PA14_43540 (Putative hydrolase) in Pseudomonas aeruginosa [A0A0H2Z9I4]

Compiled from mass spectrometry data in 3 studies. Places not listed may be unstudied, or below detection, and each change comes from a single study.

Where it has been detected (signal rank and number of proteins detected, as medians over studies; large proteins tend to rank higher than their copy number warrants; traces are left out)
cultured cells — rank 2000 of 3600 (2 studies, 1800 to 2300)

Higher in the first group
10 h vs 1 h of growth, in Pseudomonas aeruginosa PA14 liquid cultures: 1.8-fold (n=4)

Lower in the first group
nutrient-replete growth vs 48 h nitrogen starvation, in Pseudomonas aeruginosa UCBPP-PA14 cells in MOPS minimal medium: 2.1-fold (n=4)